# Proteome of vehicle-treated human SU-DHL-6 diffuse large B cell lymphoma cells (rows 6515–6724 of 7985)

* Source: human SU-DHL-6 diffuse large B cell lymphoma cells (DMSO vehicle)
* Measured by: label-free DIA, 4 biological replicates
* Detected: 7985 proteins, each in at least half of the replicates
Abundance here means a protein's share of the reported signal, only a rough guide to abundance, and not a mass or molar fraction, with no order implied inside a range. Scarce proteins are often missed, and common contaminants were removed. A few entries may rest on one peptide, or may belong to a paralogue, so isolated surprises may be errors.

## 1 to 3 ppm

| gene | protein |
| --- | --- |
| AGPAT3 | 1-acyl-sn-glycerol-3-phosphate acyltransferase gamma |
| ALG9 | Alpha-1,2-mannosyltransferase ALG9 |
| AMBRA1 | Activating molecule in BECN1-regulated autophagy protein 1 |
| ANKRD49 | Ankyrin repeat domain-containing protein 49 |
| ANO10 | Anoctamin-10 |
| AP1AR | AP-1 complex-associated regulatory protein |
| AP5B1 | AP-5 complex subunit beta-1 |
| APC | Adenomatous polyposis coli protein |
| ARL15 | ADP-ribosylation factor-like protein 15 |
| ARSA | Arylsulfatase A |
| ATF2 | Cyclic AMP-dependent transcription factor ATF-2 |
| ATP9B | Probable phospholipid-transporting ATPase IIB |
| ATRN | Attractin |
| ATXN1L | Ataxin-1-like |
| BCL2L11 | Bcl-2-like protein 11 |
| BICD1 | Protein bicaudal D homolog 1 |
| BIRC2 | Baculoviral IAP repeat-containing protein 2 |
| BST2 | Bone marrow stromal antigen 2 |
| C16orf87 | UPF0547 protein C16orf87 |
| C1GALT1C1 | C1GALT1-specific chaperone 1 |
| C1orf159 | Uncharacterized protein C1orf159 |
| C2orf68 | UPF0561 protein C2orf68 |
| CANT1 | Soluble calcium-activated nucleotidase 1 |
| CARD16 | Caspase recruitment domain-containing protein 16 |
| CCM2 | Cerebral cavernous malformations 2 protein |
| CDK18 | Cyclin-dependent kinase 18 |
| CDPF1 | Cysteine-rich DPF motif domain-containing protein 1 |
| CERS5 | Ceramide synthase 5 |
| CHCHD4 | Mitochondrial intermembrane space import and assembly protein 40 |
| CHFR | E3 ubiquitin-protein ligase CHFR |
| CLK4 | Dual specificity protein kinase CLK4 |
| COLEC12 | Collectin-12 |
| COQ8B | Atypical kinase COQ8B, mitochondrial |
| CORO2B | Coronin-2B |
| COX11 | Cytochrome c oxidase assembly protein COX11, mitochondrial |
| CRTC2 | CREB-regulated transcription coactivator 2 |
| CTTNBP2NL | CTTNBP2 N-terminal-like protein |
| CYSTM1 | Cysteine-rich and transmembrane domain-containing protein 1 |
| DAPP1 | Dual adapter for phosphotyrosine and 3-phosphotyrosine and 3-phosphoinositide |
| DCAF4 | DDB1- and CUL4-associated factor 4 |
| DDR1 | Epithelial discoidin domain-containing receptor 1 |
| DEPDC5 | GATOR1 complex protein DEPDC5 |
| DGKD | Diacylglycerol kinase delta |
| DIPK1A | Divergent protein kinase domain 1A |
| DMXL1 | DmX-like protein 1 |
| DONSON | Protein downstream neighbor of Son |
| DRAM2 | DNA damage-regulated autophagy modulator protein 2 |
| E2F3 | Transcription factor E2F3 |
| EFNB2 | Ephrin-B2 |
| EID2 | EP300-interacting inhibitor of differentiation 2 |
| ELOVL5 | Very long chain fatty acid elongase 5 |
| ENPP2 | Autotaxin |
| ERCC8 | DNA excision repair protein ERCC-8 |
| ERICH1 | Glutamate-rich protein 1 |
| FBRS | Probable fibrosin-1 |
| FBXO3 | F-box only protein 3 |
| FIZ1 | Flt3-interacting zinc finger protein 1 |
| FNDC3B | Fibronectin type III domain-containing protein 3B |
| FOXJ2 | Forkhead box protein J2 |
| FSD1 | Fibronectin type III and SPRY domain-containing protein 1 |
| GPR108 | Protein GPR108 |
| GPRC5B | G-protein coupled receptor family C group 5 member B |
| GRK3 | G protein-coupled receptor kinase 3 |
| GUCY1A1 | Guanylate cyclase soluble subunit alpha-1 |
| HERC1 | Probable E3 ubiquitin-protein ligase HERC1 |
| HERPUD1 | Homocysteine-responsive endoplasmic reticulum-resident ubiquitin-like domain member 1 protein |
| HEXIM2 | Protein HEXIM2 |
| ICE2 | Little elongation complex subunit 2 |
| IFFO1 | Non-homologous end joining factor IFFO1 |
| IFT22 | Intraflagellar transport protein 22 homolog |
| IGF1R | Insulin-like growth factor 1 receptor |
| INO80C | INO80 complex subunit C |
| IRS2 | Insulin receptor substrate 2 |
| ITPKB | Inositol-trisphosphate 3-kinase B |
| JADE1 | Protein Jade-1 |
| JCHAIN | Immunoglobulin J chain |
| KAT14 | Cysteine-rich protein 2-binding protein |
| KCTD20 | BTB/POZ domain-containing protein KCTD20 |
| KDM4B | Lysine-specific demethylase 4B |
| KDM8 | Bifunctional peptidase and arginyl-hydroxylase JMJD5 |
| KIAA0319L | Dyslexia-associated protein KIAA0319-like protein |
| KIF13A | Kinesin-like protein KIF13A |
| KIF16B | Kinesin-like protein KIF16B |
| LARP1B | La-related protein 1B |
| LLGL2 | LLGL scribble cell polarity complex component 2 |
| LPP | Lipoma-preferred partner |
| LRRC8B | Volume-regulated anion channel subunit LRRC8B |
| LTBP4 | Latent-transforming growth factor beta-binding protein 4 |
| MANBAL | Protein MANBAL |
| MANEAL | Glycoprotein endo-alpha-1,2-mannosidase-like protein |
| MAP2K5 | Dual specificity mitogen-activated protein kinase kinase 5 |
| MAP3K1 | Mitogen-activated protein kinase kinase kinase 1 |
| MAP4K2 | Mitogen-activated protein kinase kinase kinase kinase 2 |
| MAPK7 | Mitogen-activated protein kinase 7 |
| MAPKAPK5 | MAP kinase-activated protein kinase 5 |
| MCM8 | DNA helicase MCM8 |
| MCRIP1 | Mapk-regulated corepressor-interacting protein 1 |
| MCTP2 | Multiple C2 and transmembrane domain-containing protein 2 |
| METTL8 | tRNA N(3)-cytidine methyltransferase METTL8, mitochondrial |
| MEX3C | RNA-binding E3 ubiquitin-protein ligase MEX3C |
| MGAT5 | Alpha-1,6-mannosylglycoprotein 6-beta-N-acetylglucosaminyltransferase A |
| MGRN1 | E3 ubiquitin-protein ligase MGRN1 |
| MLLT10 | Protein AF-10 |
| MMACHC | Cyanocobalamin reductase / alkylcobalamin dealkylase |
| MRS2 | Magnesium transporter MRS2 homolog, mitochondrial |
| MTFR2 | Mitochondrial fission regulator 2 |
| MTM1 | Myotubularin |
| MTRF1 | Peptide chain release factor 1, mitochondrial |
| NCBP2AS2 | Protein NCBP2AS2 |
| NKD2 | Protein naked cuticle homolog 2 |
| NPRL3 | GATOR1 complex protein NPRL3 |
| NT5DC3 | 5'-nucleotidase domain-containing protein 3 |
| NUDT6 | Nucleoside diphosphate-linked moiety X motif 6 |
| OGFOD3 | 2-oxoglutarate and iron-dependent oxygenase domain-containing protein 3 |
| ORAI2 | Protein orai-2 |
| PABIR1 | PPP2R1A-PPP2R2A-interacting phosphatase regulator 1 |
| PARS2 | Probable proline--tRNA ligase, mitochondrial |
| PEAK1 | Inactive tyrosine-protein kinase PEAK1 |
| PHACTR4 | Phosphatase and actin regulator 4 |
| PIK3C2A | Phosphatidylinositol 4-phosphate 3-kinase C2 domain-containing subunit alpha |
| PIM2 | Serine/threonine-protein kinase pim-2 |
| PKP4 | Plakophilin-4 |
| PLA2G15 | Lysosomal phospholipase A and acyltransferase |
| POLG2 | DNA polymerase subunit gamma-2 |
| POLK | DNA polymerase kappa |
| POLR1H | DNA-directed RNA polymerase I subunit RPA12 |
| POP5 | Ribonuclease P/MRP protein subunit POP5 |
| POTEJ | POTE ankyrin domain family member J |
| PPIP5K1 | Inositol hexakisphosphate and diphosphoinositol-pentakisphosphate kinase 1 |
| PPM1K | Protein phosphatase Mn(2+)-dependent 1K |
| PRKCE | Protein kinase C epsilon type |
| PRKX | cAMP-dependent protein kinase catalytic subunit PRKX |
| PRXL2B | Prostamide/prostaglandin F synthase |
| PTGR2 | Prostaglandin reductase 2 |
| PTOV1 | Prostate tumor-overexpressed gene 1 protein |
| PTPN12 | Tyrosine-protein phosphatase non-receptor type 12 |
| PXMP4 | Peroxisomal membrane protein 4 |
| RAB20 | Ras-related protein Rab-20 |
| RAB3IP | Rab-3A-interacting protein |
| RAC3 | Ras-related C3 botulinum toxin substrate 3 |
| RAD51B | DNA repair protein RAD51 homolog 2 |
| RAG1 | V(D)J recombination-activating protein 1 |
| RAPGEF2 | Rap guanine nucleotide exchange factor 2 |
| RELN | Reelin |
| RNF168 | E3 ubiquitin-protein ligase RNF168 |
| RRAD | GTP-binding protein RAD |
| SALL2 | Sal-like protein 2 |
| SDCCAG8 | Serologically defined colon cancer antigen 8 |
| SECISBP2 | Selenocysteine insertion sequence-binding protein 2 |
| SELENOI | Ethanolaminephosphotransferase 1 |
| SELENOO | Protein adenylyltransferase SelO, mitochondrial |
| SFR1 | Swi5-dependent recombination DNA repair protein 1 homolog |
| SLC11A2 | Natural resistance-associated macrophage protein 2 |
| SLC25A30 | Kidney mitochondrial carrier protein 1 |
| SLC2A6 | Solute carrier family 2, facilitated glucose transporter member 6 |
| SLC35D1 | Nucleotide sugar transporter SLC35D1 |
| SLC9A7 | Sodium/hydrogen exchanger 7 |
| SMIM13 | Small integral membrane protein 13 |
| SNN | Stannin |
| SP2 | Transcription factor Sp2 |
| SPECC1 | Cytospin-B |
| SPIN2A/SPIN2B | Spindlin-2A |
| SPPL3 | Signal peptide peptidase-like 3 |
| SPRYD3 | SPRY domain-containing protein 3 |
| SSNA1 | Microtubule nucleation factor SSNA1 |
| ST3GAL1 | CMP-N-acetylneuraminate-beta-galactosamide-alpha-2,3-sialyltransferase 1 |
| STYX | Serine/threonine/tyrosine-interacting protein |
| SUV39H2 | Histone-lysine N-methyltransferase SUV39H2 |
| SYNE1 | Nesprin-1 |
| SYT11 | Synaptotagmin-11 |
| TADA2B | Transcriptional adapter 2-beta |
| TAF5L | TAF5-like RNA polymerase II p300/CBP-associated factor-associated factor 65 kDa subunit 5L |
| TBC1D22B | TBC1 domain family member 22B |
| TEAD1 | Transcriptional enhancer factor TEF-1 |
| THBS4 | Thrombospondin-4 |
| TMEM179B | Transmembrane protein 179B |
| TMEM222 | Transmembrane protein 222 |
| TMEM50A | Transmembrane protein 50A |
| TMEM63B | Mechanosensitive cation channel TMEM63B |
| TPM2 | Tropomyosin beta chain |
| TPRN | Taperin |
| TRAF4 | TNF receptor-associated factor 4 |
| TSPYL1 | Testis-specific Y-encoded-like protein 1 |
| TTC31 | Tetratricopeptide repeat protein 31 |
| TTL | Tubulin--tyrosine ligase |
| TUBD1 | Tubulin delta chain |
| TWSG1 | Twisted gastrulation protein homolog 1 |
| TXNDC16 | Thioredoxin domain-containing protein 16 |
| TYRO3 | Tyrosine-protein kinase receptor TYRO3 |
| UBE3B | Ubiquitin-protein ligase E3B |
| USP28 | Ubiquitin carboxyl-terminal hydrolase 28 |
| VAMP2 | Vesicle-associated membrane protein 2 |
| VPS13B | Intermembrane lipid transfer protein VPS13B |
| WBP1L | WW domain binding protein 1-like |
| WDR45 | WD repeat domain phosphoinositide-interacting protein 4 |
| WNK2 | Serine/threonine-protein kinase WNK2 |
| WWP1 | NEDD4-like E3 ubiquitin-protein ligase WWP1 |
| XPA | DNA repair protein complementing XP-A cells |
| YIF1A | Protein YIF1A |
| ZBTB9 | Zinc finger and BTB domain-containing protein 9 |
| ZDHHC18 | Palmitoyltransferase ZDHHC18 |
| ZDHHC3 | Palmitoyltransferase ZDHHC3 |
| ZDHHC9 | Palmitoyltransferase ZDHHC9 |
| ZFP64 | Zinc finger protein 64 |
| ZNF3 | Zinc finger protein 3 |
| ZNF460 | Zinc finger protein 460 |
| ZNF511 | Zinc finger protein 511 |
| ZNF512B | Zinc finger protein 512B |
| ZNF672 | Zinc finger protein 672 |
| ZNF765 | Zinc finger protein 765 |